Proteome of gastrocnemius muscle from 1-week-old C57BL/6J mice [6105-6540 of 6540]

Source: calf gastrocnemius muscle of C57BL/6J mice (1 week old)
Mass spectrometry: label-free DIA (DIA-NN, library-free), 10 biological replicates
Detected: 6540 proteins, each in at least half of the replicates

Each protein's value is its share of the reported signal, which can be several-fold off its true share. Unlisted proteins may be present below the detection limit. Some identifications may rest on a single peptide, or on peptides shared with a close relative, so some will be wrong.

6105. Parp12 [Q8BZ20]: 1.6 ppm
6106. Sft2d3 [Q9CSV6]: 1.6 ppm
6107. Rnf11 [Q9QYK7]: 1.6 ppm
6108. Pcp4l1 [Q6W8Q3]: 1.6 ppm
6109. Senp7 [Q8BUH8]: 1.6 ppm
6110. Q8K207 (Uncharacterized protein C1orf21 homolog): 1.6 ppm
6111. Eral1 [Q9CZU4]: 1.6 ppm
6112. Ap4s1 [Q9WVL1]: 1.6 ppm
6113. Lrsam1 [Q80ZI6]: 1.6 ppm
6114. Trim24 [Q64127]: 1.6 ppm
6115. Tyw1 [Q8BJM7]: 1.6 ppm
6116. Impact [O55091]: 1.6 ppm
6117. Vgll4 [Q80V24]: 1.6 ppm
6118. Ddx52 [Q8K301]: 1.6 ppm
6119. Gbp2 [Q9Z0E6]: 1.6 ppm
6120. Exosc5 [Q9CRA8]: 1.6 ppm
6121. Nsmaf [O35242]: 1.6 ppm
6122. Mlx [O08609]: 1.6 ppm
6123. Pold2 [O35654]: 1.6 ppm
6124. Custos [Q3UY34]: 1.6 ppm
6125. Wdsub1 [Q9D0I6]: 1.6 ppm
6126. Arhgef26 [D3YYY8]: 1.6 ppm
6127. Lgals8 [Q9JL15]: 1.6 ppm
6128. Sfxn2 [Q925N2]: 1.6 ppm
6129. Fbxo4 [Q8CHQ0]: 1.6 ppm
6130. Loxl2 [P58022]: 1.6 ppm
6131. R3hcc1l [Q8BJM3]: 1.6 ppm
6132. Trappc2 [Q9CQP2]: 1.6 ppm
6133. Mak16 [Q8BGS0]: 1.6 ppm
6134. Akr1c18 [Q8K023]: 1.6 ppm
6135. Dmac2 [Q9D7K5]: 1.6 ppm
6136. Lrrc25 [Q8K1T1]: 1.6 ppm
6137. Tcf3 [P15806]: 1.6 ppm
6138. Myh15 [E9Q264]: 1.6 ppm
6139. Nol8 [Q3UHX0]: 1.6 ppm
6140. Glcci1 [Q8K3I9]: 1.6 ppm
6141. Pacc1 [Q9D771]: 1.6 ppm
6142. Dnajc21 [E9Q8D0]: 1.6 ppm
6143. Cdca8 [Q8BHX3]: 1.5 ppm
6144. Ap4b1 [Q9WV76]: 1.5 ppm
6145. Mastl [Q8C0P0]: 1.5 ppm
6146. Rgl2 [Q61193]: 1.5 ppm
6147. Srd5a3 [Q9WUP4]: 1.5 ppm
6148. Elovl1 [Q9JLJ5]: 1.5 ppm
6149. Dsn1 [Q9CYC5]: 1.5 ppm
6150. Uqcc5 [Q8C1Q6]: 1.5 ppm
6151. Pik3c2a [Q61194]: 1.5 ppm
6152. Ncoa6 [Q9JL19]: 1.5 ppm
6153. Tulp3 [O88413]: 1.5 ppm
6154. Rragd [Q7TT45]: 1.5 ppm
6155. Gja4 [P28235]: 1.5 ppm
6156. Notch3 [Q61982]: 1.5 ppm
6157. Q922M7 (Ashwin): 1.5 ppm
6158. Meis1 [Q60954]: 1.5 ppm
6159. Cyp4f14 [Q9EP75]: 1.5 ppm
6160. Upf3b [Q3ULL6]: 1.5 ppm
6161. Cd99l2 [Q8BIF0]: 1.5 ppm
6162. Slc37a2 [Q9WU81]: 1.5 ppm
6163. Hmg20b [Q9Z104]: 1.5 ppm
6164. Ankrd44 [B2RXR6]: 1.5 ppm
6165. Prtn3 [Q61096]: 1.5 ppm
6166. Meak7 [Q8K0P3]: 1.5 ppm
6167. Q3U6N9 (UPF0488 protein C8orf33 homolog): 1.5 ppm
6168. Cenpc [P49452]: 1.5 ppm
6169. Clptm1l [Q8BXA5]: 1.5 ppm
6170. Slc31a1 [Q8K211]: 1.5 ppm
6171. Izumo1 [Q9D9J7]: 1.5 ppm
6172. Tnk2 [O54967]: 1.5 ppm
6173. Nubp1 [Q9R060]: 1.5 ppm
6174. Ralgapa1 [Q6GYP7]: 1.4 ppm
6175. Tbc1d14 [Q8CGA2]: 1.4 ppm
6176. Asxl2 [Q8BZ32]: 1.4 ppm
6177. C1qc [Q02105]: 1.4 ppm
6178. Pknox1 [O70477]: 1.4 ppm
6179. Pi4kb [Q8BKC8]: 1.4 ppm
6180. Ccnd3 [P30282]: 1.4 ppm
6181. Igkv8-19 [A0A140T8M4]: 1.4 ppm
6182. Prr14 [Q7TPN9]: 1.4 ppm
6183. Wdr74 [Q8VCG3]: 1.4 ppm
6184. Bnip3l [Q9Z2F7]: 1.4 ppm
6185. Ing1 [Q9QXV3]: 1.4 ppm
6186. Stk38l [Q7TSE6]: 1.4 ppm
6187. Suz12 [Q80U70]: 1.4 ppm
6188. Rab19 [P35294]: 1.4 ppm
6189. Gpsm3 [Q3U1Z5]: 1.4 ppm
6190. Wdr4 [Q9EP82]: 1.4 ppm
6191. Cep350 [E9Q309]: 1.4 ppm
6192. Gca [Q8VC88]: 1.4 ppm
6193. Ebag9 [Q9D0V7]: 1.4 ppm
6194. Mettl1 [Q9Z120]: 1.4 ppm
6195. Asb2 [Q8K0L0]: 1.4 ppm
6196. Tuba3a [P05214]: 1.4 ppm
6197. Prkce [P16054]: 1.4 ppm
6198. Dnase2 [P56542]: 1.4 ppm
6199. Grm1 [P97772]: 1.4 ppm
6200. Znf787 [Q8BIF9]: 1.4 ppm
6201. Rnf43 [Q5NCP0]: 1.4 ppm
6202. Psmg3 [Q9CZH3]: 1.4 ppm
6203. Esrra [O08580]: 1.4 ppm
6204. Retnlg [Q8K426]: 1.4 ppm
6205. Nol4l [Q6DIB4]: 1.4 ppm
6206. Cebpa [P53566]: 1.4 ppm
6207. Mapk8ip3 [Q9ESN9]: 1.4 ppm
6208. Otud5 [Q3U2S4]: 1.4 ppm
6209. Sorl1 [O88307]: 1.4 ppm
6210. Med23 [Q80YQ2]: 1.4 ppm
6211. Trub1 [Q8C0D0]: 1.4 ppm
6212. Entpd5 [Q9WUZ9]: 1.4 ppm
6213. Ttc27 [Q8CD92]: 1.4 ppm
6214. Ap4e1 [Q80V94]: 1.4 ppm
6215. 2700097O09Rik [Q6PGK3]: 1.3 ppm
6216. Phf10 [Q9D8M7]: 1.3 ppm
6217. Phka2 [Q8BWJ3]: 1.3 ppm
6218. Abhd13 [Q80UX8]: 1.3 ppm
6219. Camsap2 [Q8C1B1]: 1.3 ppm
6220. Kri1 [Q8VDQ9]: 1.3 ppm
6221. Cep192 [E9Q4Y4]: 1.3 ppm
6222. Apobr [Q8VBT6]: 1.3 ppm
6223. Nob1 [Q8BW10]: 1.3 ppm
6224. Rtf2 [Q99K95]: 1.3 ppm
6225. Slc8a3 [S4R2P9]: 1.3 ppm
6226. Egflam [Q4VBE4]: 1.3 ppm
6227. Mblac1 [Q8BWY4]: 1.3 ppm
6228. Rabgap1l [A6H6A9]: 1.3 ppm
6229. Snx8 [Q8CFD4]: 1.3 ppm
6230. Noc2l [Q9WV70]: 1.3 ppm
6231. Q8BGC1 (UPF0489 protein C5orf22 homolog): 1.3 ppm
6232. Rfxap [Q8VCG9]: 1.3 ppm
6233. Camk1d [Q8BW96]: 1.3 ppm
6234. Morc2a [Q69ZX6]: 1.3 ppm
6235. Gdpgp1 [Q3TLS3]: 1.3 ppm
6236. Arhgap27 [A2AB59]: 1.3 ppm
6237. Tex2 [Q6ZPJ0]: 1.3 ppm
6238. Mthfr [Q9WU20]: 1.3 ppm
6239. Nudt6 [Q8CH40]: 1.3 ppm
6240. Ino80c [Q8BHA0]: 1.3 ppm
6241. Daxx [O35613]: 1.3 ppm
6242. Slc11a2 [P49282]: 1.3 ppm
6243. Gm32717 [A0A1W2P7S8]: 1.3 ppm
6244. Usp40 [Q8BWR4]: 1.3 ppm
6245. Btbd1 [P58544]: 1.3 ppm
6246. Slc1a4 [O35874]: 1.3 ppm
6247. Cercam [A3KGW5]: 1.3 ppm
6248. Dnlz [Q9D113]: 1.3 ppm
6249. Eya3 [P97480]: 1.3 ppm
6250. Cblb [Q3TTA7]: 1.3 ppm
6251. Atp7a [Q64430]: 1.3 ppm
6252. Nop14 [Q8R3N1]: 1.3 ppm
6253. Dhx8 [A2A4P0]: 1.3 ppm
6254. Slc25a40 [Q8BGP6]: 1.2 ppm
6255. Klhdc4 [Q921I2]: 1.2 ppm
6256. Wdr47 [Q8CGF6]: 1.2 ppm
6257. Panx1 [Q9JIP4]: 1.2 ppm
6258. Tbc1d7 [Q9D0K0]: 1.2 ppm
6259. Gtf2h5 [Q8K2X8]: 1.2 ppm
6260. Recql [Q9Z129]: 1.2 ppm
6261. Man1b1 [A2AJ15]: 1.2 ppm
6262. Mmtag2 [Q99LX5]: 1.2 ppm
6263. Irak1 [Q62406]: 1.2 ppm
6264. Snx14 [Q8BHY8]: 1.2 ppm
6265. Fkbp1b [Q9Z2I2]: 1.2 ppm
6266. Kiaa0513 [Q8R0A7]: 1.2 ppm
6267. Tmem120b [Q3TA38]: 1.2 ppm
6268. Iglc2 [P01844]: 1.2 ppm
6269. Tecrl [Q8BFZ1]: 1.2 ppm
6270. Bud13 [Q8R149]: 1.2 ppm
6271. Ccdc137 [Q8R0K4]: 1.2 ppm
6272. Lrrc14 [Q8VC16]: 1.2 ppm
6273. Nfe2l1 [Q61985]: 1.2 ppm
6274. Abca8b [Q8K440]: 1.2 ppm
6275. Ercc2 [O08811]: 1.2 ppm
6276. Cmtm6 [Q9CZ69]: 1.2 ppm
6277. Bicral [Q8CHH5]: 1.2 ppm
6278. Rusf1 [Q91W34]: 1.2 ppm
6279. Dpf3 [P58269]: 1.2 ppm
6280. Serac1 [Q3U213]: 1.2 ppm
6281. Map3k5 [O35099]: 1.2 ppm
6282. Kif21a [Q9QXL2]: 1.2 ppm
6283. Haus8 [Q99L00]: 1.2 ppm
6284. Slx9 [P58468]: 1.2 ppm
6285. Lrrc8c [Q8R502]: 1.2 ppm
6286. Mettl21A [Q9CQL0]: 1.2 ppm
6287. Utp25 [Q8BTT6]: 1.2 ppm
6288. Ppfibp2 [O35711]: 1.2 ppm
6289. Sipa1l3 [G3X9J0]: 1.2 ppm
6290. Taf5 [Q8C092]: 1.2 ppm
6291. Thnsl1 [Q8BH55]: 1.2 ppm
6292. Trmu [Q9DAT5]: 1.2 ppm
6293. Med11 [Q9D8C6]: 1.2 ppm
6294. Kif16b [B1AVY7]: 1.1 ppm
6295. Inpp4b [Q6P1Y8]: 1.1 ppm
6296. Ghdc [Q99J23]: 1.1 ppm
6297. Itga11 [P61622]: 1.1 ppm
6298. Pop5 [Q9DB28]: 1.1 ppm
6299. Plekha2 [Q9ERS5]: 1.1 ppm
6300. Nos3 [P70313]: 1.1 ppm
6301. Narf [Q9CYQ7]: 1.1 ppm
6302. Smg6 [P61406]: 1.1 ppm
6303. Arl5a [Q80ZU0]: 1.1 ppm
6304. Uggt2 [E9Q4X2]: 1.1 ppm
6305. Accs [A2AIG8]: 1.1 ppm
6306. Prex1 [Q69ZK0]: 1.1 ppm
6307. Jun [P05627]: 1.1 ppm
6308. Fxyd6 [Q9D164]: 1.1 ppm
6309. Map3k7cl [P58500]: 1.1 ppm
6310. Sbno1 [Q689Z5]: 1.1 ppm
6311. Wwp1 [Q8BZZ3]: 1.1 ppm
6312. Enpp5 [Q9EQG7]: 1.1 ppm
6313. Mdga1 [Q0PMG2]: 1.1 ppm
6314. Tarbp1 [E9Q368]: 1.1 ppm
6315. Spindoc [Q05AH6]: 1.1 ppm
6316. Hemk1 [Q921L7]: 1.1 ppm
6317. Sap30 [O88574]: 1.1 ppm
6318. Trmt6 [Q8CE96]: 1.1 ppm
6319. Gfod1 [Q3UHD2]: 1.1 ppm
6320. Aar2 [Q9D2V5]: 1.1 ppm
6321. Mpp3 [O88910]: 1.1 ppm
6322. Heatr5b [Q8C547]: 1.1 ppm
6323. Hnf1a [P22361]: 1.1 ppm
6324. Robo4 [Q8C310]: 1.1 ppm
6325. Arap3 [Q8R5G7]: 1.1 ppm
6326. Alkbh7 [Q9D6Z0]: 1.1 ppm
6327. Clasrp [Q8CFC7]: 1.1 ppm
6328. Oxld1 [Q9CR10]: 1.1 ppm
6329. Cbx6 [Q9DBY5]: 1 ppm
6330. Atrn [Q9WU60]: 1 ppm
6331. Igkv12-46 [A0A140T8P6]: 1 ppm
6332. Spc24 [Q9D083]: 1 ppm
6333. Farp2 [Q91VS8]: 1 ppm
6334. Rb1cc1 [Q9ESK9]: 1 ppm
6335. Nrcam [Q810U4]: 1 ppm
6336. Akap7 [Q7TN79]: 1 ppm
6337. Xiap [Q60989]: 1 ppm
6338. Bcl2l11 [O54918]: 1 ppm
6339. Hsf1 [P38532]: 1 ppm
6340. Akt3 [Q9WUA6]: 1 ppm
6341. Tdp1 [Q8BJ37]: 1 ppm
6342. Bri3 [P28662]: 1 ppm
6343. Fbxo21 [Q8VDH1]: 1 ppm
6344. Tank [P70347]: 1 ppm
6345. Was [P70315]: 1 ppm
6346. Ighv1-18 [A0A075B5U4]: 1 ppm
6347. Wdr81 [Q5ND34]: 1 ppm
6348. Cyb5r4 [Q3TDX8]: 1 ppm
6349. Irag1 [Q9WUX5]: 1 ppm
6350. Med7 [Q9CZB6]: 1 ppm
6351. Bmper [Q8CJ69]: 0.99 ppm
6352. Vezt [Q3ZK22]: 0.99 ppm
6353. Tacc3 [Q9JJ11]: 0.98 ppm
6354. Arsg [Q3TYD4]: 0.98 ppm
6355. Ift74 [Q8BKE9]: 0.98 ppm
6356. Gprin3 [Q8BWS5]: 0.97 ppm
6357. Med28 [Q920D3]: 0.97 ppm
6358. Ddhd2 [Q80Y98]: 0.97 ppm
6359. Znrf1 [Q91V17]: 0.97 ppm
6360. Tmem234 [Q8R1E7]: 0.97 ppm
6361. Sh3bp5l [Q99LH9]: 0.97 ppm
6362. Ifrd2 [Q9D8U0]: 0.97 ppm
6363. Q8R3Y5 (Uncharacterized protein C19orf47 homolog): 0.96 ppm
6364. Mknk1 [O08605]: 0.95 ppm
6365. Proser1 [Q5PRE5]: 0.95 ppm
6366. Rnasel [Q05921]: 0.95 ppm
6367. Dph1 [Q5NCQ5]: 0.95 ppm
6368. Traf3ip3 [Q8C0G2]: 0.94 ppm
6369. Adcy9 [P51830]: 0.94 ppm
6370. Cpeb2 [Q812E0]: 0.94 ppm
6371. Foxj3 [Q8BUR3]: 0.94 ppm
6372. Inpp5b [Q8K337]: 0.93 ppm
6373. Ighv2-5 [A0A075B5Q3]: 0.93 ppm
6374. Tas2r123 [P59528]: 0.93 ppm
6375. Tomm40l [Q9CZR3]: 0.93 ppm
6376. Rab28 [Q99KL7]: 0.93 ppm
6377. Naf1 [Q3UMQ8]: 0.93 ppm
6378. Ganc [Q8BVW0]: 0.92 ppm
6379. Slc26a2 [Q62273]: 0.92 ppm
6380. Dclk2 [Q6PGN3]: 0.92 ppm
6381. Rbm19 [Q8R3C6]: 0.92 ppm
6382. Mboat2 [Q8R3I2]: 0.92 ppm
6383. Epha4 [Q03137]: 0.91 ppm
6384. Atg2b [Q80XK6]: 0.91 ppm
6385. Igkv4-63 [A0A075B5M1]: 0.91 ppm
6386. Galnt5 [Q8C102]: 0.9 ppm
6387. Garre1 [Q8C5X1]: 0.9 ppm
6388. Tmem164 [Q6PHN7]: 0.9 ppm
6389. Atl1 [Q8BH66]: 0.89 ppm
6390. Masp1 [P98064]: 0.88 ppm
6391. Sdc2 [P43407]: 0.88 ppm
6392. Agap3 [Q8VHH5]: 0.88 ppm
6393. Ryr3 [A2AGL3]: 0.87 ppm
6394. Med16 [Q6PGF3]: 0.87 ppm
6395. Tap1 [P21958]: 0.87 ppm
6396. Cnot8 [Q9D8X5]: 0.87 ppm
6397. Mlh1 [Q9JK91]: 0.87 ppm
6398. Igkv2-109 [A0A075B5K6]: 0.86 ppm
6399. Zyg11b [Q3UFS0]: 0.86 ppm
6400. Mettl27 [Q8BGM4]: 0.86 ppm
6401. Borcs6 [Q9D6W8]: 0.84 ppm
6402. Glce [Q9EPS3]: 0.84 ppm
6403. Tenm3 [Q9WTS6]: 0.84 ppm
6404. Slc35e1 [Q8CD26]: 0.84 ppm
6405. Tut1 [Q8R3F9]: 0.84 ppm
6406. Neil3 [Q8K203]: 0.83 ppm
6407. Fsaf1 [Q8CIL4]: 0.83 ppm
6408. Pmm1 [O35621]: 0.83 ppm
6409. Slc39a11 [Q8BWY7]: 0.81 ppm
6410. Tspan7 [Q62283]: 0.81 ppm
6411. Gxylt1 [Q3UHH8]: 0.8 ppm
6412. Micu3 [Q9CTY5]: 0.8 ppm
6413. Rxrb [P28704]: 0.79 ppm
6414. Abcc4 [E9Q236]: 0.79 ppm
6415. Scnm1 [Q8K136]: 0.79 ppm
6416. Mepce [Q8K3A9]: 0.78 ppm
6417. Ercc4 [Q9QZD4]: 0.77 ppm
6418. Rhoq [Q8R527]: 0.77 ppm
6419. Nmd3 [Q99L48]: 0.77 ppm
6420. Noa1 [Q9JJG9]: 0.77 ppm
6421. Nup42 [Q8CIC2]: 0.77 ppm
6422. Brms1l [Q3U1T3]: 0.77 ppm
6423. Brap [Q99MP8]: 0.76 ppm
6424. Ttyh2 [Q3TH73]: 0.76 ppm
6425. Rgs12 [Q8CGE9]: 0.76 ppm
6426. Rhbdd2 [Q8VEK2]: 0.74 ppm
6427. Tmem209 [Q8BRG8]: 0.74 ppm
6428. Cox4i2 [Q91W29]: 0.74 ppm
6429. Gorab [Q8BRM2]: 0.73 ppm
6430. Lrch2 [Q3UMG5]: 0.73 ppm
6431. Nubp2 [Q9R061]: 0.73 ppm
6432. Cdkn2d [Q60773]: 0.73 ppm
6433. Klhl42 [Q8BFQ9]: 0.73 ppm
6434. Wipf3 [P0C7L0]: 0.72 ppm
6435. Ccdc126 [Q8BIS8]: 0.72 ppm
6436. Paat [Q9D2Q3]: 0.71 ppm
6437. Sipa1l2 [Q80TE4]: 0.7 ppm
6438. AI182371 [A2AS37]: 0.7 ppm
6439. Chn1 [Q91V57]: 0.7 ppm
6440. Vrk3 [Q8K3G5]: 0.7 ppm
6441. Nr1h4 [Q60641]: 0.7 ppm
6442. Tlr3 [Q99MB1]: 0.7 ppm
6443. Ulk3 [Q3U3Q1]: 0.7 ppm
6444. Ttc28 [Q80XJ3]: 0.69 ppm
6445. Prr12 [E9PYL2]: 0.69 ppm
6446. Tmem176b [Q9R1Q6]: 0.69 ppm
6447. Pawr [Q925B0]: 0.69 ppm
6448. Ric1 [Q69ZJ7]: 0.69 ppm
6449. Gle1 [Q8R322]: 0.68 ppm
6450. Pik3cb [Q8BTI9]: 0.68 ppm
6451. Kat8 [Q9D1P2]: 0.67 ppm
6452. Lrrc14b [Q3UJB3]: 0.67 ppm
6453. Gramd4 [Q8CB44]: 0.66 ppm
6454. Tap2 [P36371]: 0.66 ppm
6455. Fbxw17 [Q8CFE8]: 0.66 ppm
6456. Mb21d2 [Q8C525]: 0.65 ppm
6457. F8a1 [Q00558]: 0.65 ppm
6458. Epyc [P70186]: 0.65 ppm
6459. Znf524 [Q9D0B1]: 0.63 ppm
6460. Zdhhc21 [Q9D270]: 0.63 ppm
6461. Nsd3 [Q6P2L6]: 0.63 ppm
6462. Ccdc9b [A3KGF9]: 0.63 ppm
6463. Id1 [P20067]: 0.63 ppm
6464. Ess2 [O70279]: 0.62 ppm
6465. Rnf187 [Q8BFX1]: 0.62 ppm
6466. Yae1d1 [Q9DAY6]: 0.61 ppm
6467. Pigg [D3Z3Y1]: 0.61 ppm
6468. Mllt3 [A2AM29]: 0.6 ppm
6469. Yju2 [Q9D6J3]: 0.6 ppm
6470. Vav3 [Q9R0C8]: 0.6 ppm
6471. Ppp4r3b [Q922R5]: 0.6 ppm
6472. Rictor [Q6QI06]: 0.6 ppm
6473. Nudt13 [Q8JZU0]: 0.6 ppm
6474. Xpo6 [Q924Z6]: 0.59 ppm
6475. Maco1 [Q7TQE6]: 0.59 ppm
6476. Khnyn [Q80U38]: 0.59 ppm
6477. Rlig1 [Q8BHN7]: 0.59 ppm
6478. Lynx1 [P0DP60]: 0.59 ppm
6479. Gpn1 [Q8VCE2]: 0.58 ppm
6480. Ccdc88c [Q6VGS5]: 0.58 ppm
6481. Smarcad1 [Q04692]: 0.58 ppm
6482. Trim12c [D3Z3L3]: 0.57 ppm
6483. Ankrd52 [Q8BTI7]: 0.57 ppm
6484. Gm10130 [A0A571BEN2]: 0.56 ppm
6485. Ddx59 [Q9DBN9]: 0.56 ppm
6486. Scarf1 [Q5ND28]: 0.56 ppm
6487. Nkx1-2 [P42580]: 0.55 ppm
6488. Slfn9 [B1ARD6]: 0.55 ppm
6489. Phlda1 [Q62392]: 0.55 ppm
6490. Cir1 [Q9DA19]: 0.55 ppm
6491. Sirt4 [Q8R216]: 0.55 ppm
6492. St3gal1 [P54751]: 0.54 ppm
6493. Ehmt1 [Q5DW34]: 0.54 ppm
6494. Zfyve9 [A2A8R0]: 0.54 ppm
6495. Pias1 [O88907]: 0.53 ppm
6496. Nsrp1 [Q5NCR9]: 0.52 ppm
6497. Cnksr3 [Q8BMA3]: 0.52 ppm
6498. Pard3b [Q9CSB4]: 0.52 ppm
6499. Cacna1d [Q99246]: 0.52 ppm
6500. Erich1 [E9PY43]: 0.52 ppm
6501. Pias4 [Q9JM05]: 0.5 ppm
6502. Utp11 [Q9CZJ1]: 0.5 ppm
6503. Myo1f [P70248]: 0.49 ppm
6504. Sin3b [Q62141]: 0.49 ppm
6505. Map3k4 [O08648]: 0.48 ppm
6506. Sult5a1 [Q91X36]: 0.47 ppm
6507. Usp11 [Q99K46]: 0.47 ppm
6508. Armcx1 [Q9CX83]: 0.47 ppm
6509. Ttyh3 [Q6P5F7]: 0.46 ppm
6510. Tlk2 [O55047]: 0.46 ppm
6511. Setd2 [E9Q5F9]: 0.45 ppm
6512. Cnep1r1 [Q3UJ81]: 0.44 ppm
6513. Nsd1 [O88491]: 0.44 ppm
6514. Kptn [Q8VCX6]: 0.44 ppm
6515. Orc4 [O88708]: 0.44 ppm
6516. Leng8 [Q8CBY3]: 0.44 ppm
6517. Zfp512b [B7ZCR6]: 0.43 ppm
6518. Dennd5b [A2RSQ0]: 0.43 ppm
6519. Znf516 [Q7TSH3]: 0.42 ppm
6520. Eef2kmt [Q3UZW7]: 0.41 ppm
6521. Igsf10 [Q3V1M1]: 0.41 ppm
6522. Osbpl5 [Q9ER64]: 0.41 ppm
6523. Nab2 [Q61127]: 0.4 ppm
6524. Pikfyve [Q9Z1T6]: 0.39 ppm
6525. Sdk2 [Q6V4S5]: 0.39 ppm
6526. Scube2 [Q9JJS0]: 0.39 ppm
6527. Pear1 [Q8VIK5]: 0.38 ppm
6528. Olfml2b [Q3V1G4]: 0.38 ppm
6529. Tepsin [Q3U3N6]: 0.35 ppm
6530. Gtf2h1 [Q9DBA9]: 0.34 ppm
6531. Nek3 [Q9R0A5]: 0.34 ppm
6532. Gm11639 [A0A1D5RLM8]: 0.34 ppm
6533. Ighv3-6 [P18531]: 0.31 ppm
6534. Cep250 [Q60952]: 0.29 ppm
6535. Ift81 [O35594]: 0.28 ppm
6536. Ighv1-15 [A0A0A6YXA5]: 0.27 ppm
6537. 1700010I14Rik [Q7TPG0]: 0.26 ppm
6538. Dusp6 [Q9DBB1]: 0.25 ppm
6539. Ltbr [P50284]: 0.24 ppm
6540. Mia [Q61865]: 0.15 ppm